Title: Mus musculus Evi5l – Ecotropic viral integration site 5 like

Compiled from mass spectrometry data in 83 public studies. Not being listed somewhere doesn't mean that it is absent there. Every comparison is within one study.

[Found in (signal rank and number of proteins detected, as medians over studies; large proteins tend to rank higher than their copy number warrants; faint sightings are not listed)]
  quadriceps muscle  #180 of 3100 (1 study)
  thalamus  #1700 of 8800 (1 study)
  cortical neurons  #1500 of 6500 (4 studies, 660 to 2900)
  astrocytes  #1400 of 5500 (1 study)
  spinal cord stem cell cultures  #1600 of 4900 (1 study)
  prefrontal cortex  #1800 of 6200 (3 studies, 1600 to 2500)
  midbrain  #1600 of 5100 (1 study)
  glomeruli  #2400 of 9700 (1 study)
  IMG microglial cells  #2200 of 7700 (2 studies, 770 to 3700)
  dentate gyrus  #1800 of 4700 (1 study)
  primary neurons  #2800 of 9200 (1 study)
  hippocampal neurons  #2500 of 7300 (2 studies, 1900 to 3200)
  cerebral cortex  #2500 of 6700 (6 studies, 1700 to 3200)
  cultured hippocampal neurons  #2200 of 4400 (1 study)
  brain  #2600 of 5900 (22 studies, middle half 2000 to 3000)
  hypothalamus  #2700 of 6200 (4 studies, 2300 to 3200)
  forebrain  #3200 of 7600 (1 study)
  hippocampus  #3100 of 6600 (12 studies, middle half 2500 to 3300)
  striatum  #2800 of 5100 (5 studies, 1500 to 3200)
  podocytes  #3500 of 7400 (1 study)
  heart left ventricle  #3100 of 5100 (1 study)
  heart  #2900 of 4400 (2 studies, 2700 to 3100)
  nucleus accumbens  #3300 of 5400 (1 study)
  retina  #3400 of 5800 (1 study)
  embryonic cerebral cortex  #3500 of 6200 (2 studies, 3000 to 4100)
  cerebellum  #3700 of 6600 (3 studies, 3700 to 3800)
  kidney  #4200 of 8200 (3 studies, 2900 to 5600)
  testis  #4400 of 8900 (2 studies, 4000 to 4900)
  bone marrow  #3700 of 6200 (1 study)
  liver  #3700 of 6100 (4 studies, 2300 to 4400)
  spleen  #4100 of 6600 (1 study)
  fibroblasts  #4800 of 7900 (1 study)
  stomach  #4600 of 7100 (1 study)
  gonadal adipose tissue  #4400 of 6400 (1 study)
  glomerulus  #4400 of 6300 (1 study)
  large intestine  #5000 of 7300 (1 study)
  lung  #5200 of 7700 (4 studies, 3000 to 6700)
  blood progenitor cells  #5500 of 8300 (1 study)

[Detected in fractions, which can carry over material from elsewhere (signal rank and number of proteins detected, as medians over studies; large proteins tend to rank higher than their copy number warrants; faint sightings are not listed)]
  spinal cord, insoluble fraction  #890 of 3800 (1 study)
  cerebral cortex, synaptoneurosomes  #1400 of 8600 (1 study)

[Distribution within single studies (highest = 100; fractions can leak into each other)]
  brain 100, kidney 32, liver 26
  brain 100, kidney 40, liver 38
  brain 100, skeletal muscle 93, bone marrow 57, spleen 52, down to large intestine 34

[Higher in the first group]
  32 °C vs 37 °C, both in 350 mOsm/l medium [quiescent primary lung fibroblasts from mice, grown to confluence in culture]: 1.3× (n=2)
  tirapazamine-resistant subline (kept in 5 µM tirapazamine) vs parental line [mouse MH22a hepatoma cells]: 1.3× (n=3)
  E15.5 vs E14 [neocortex lysate of CD-1 mice]: 2.9× (n=3)

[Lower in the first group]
  4 weeks vs 1 week of age [brain of C57BL/6J mice]: 1.8× (n=9)
  high-fat diet vs normal chow diet [interscapular brown adipose tissue of mice]: 1.4× (n=4)

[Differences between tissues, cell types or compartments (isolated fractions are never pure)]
  brain capillary fraction vs whole brain lysate [Mus musculus]: 1.8× lower (n=4)
  kidney vs brain [Mus musculus]: 3.1× lower (n=2)
  kidney vs brain [Mus musculus]: 2.5× lower (n=2)
  liver vs brain [Mus musculus]: 3.8× lower (n=2)
  liver vs brain [Mus musculus]: 2.6× lower (n=2)